# Xaa-Pro dipeptidase (5571208) in Aedes aegypti

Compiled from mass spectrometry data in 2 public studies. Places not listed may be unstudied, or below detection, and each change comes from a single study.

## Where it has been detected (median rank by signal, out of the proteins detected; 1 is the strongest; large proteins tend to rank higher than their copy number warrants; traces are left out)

- Aag-2 cells  no. 140 of 1400 (1 study)
- Aag-2 cells (Aedes aegypti with Chikungunya virus)  no. 180 of 1300 (1 study)
- embryo (Aedes aegypti with Wolbachia pipientis)  no. 530 of 1000 (1 study)
- testis (Aedes aegypti with Wolbachia pipientis)  no. 1200 of 2400 (1 study)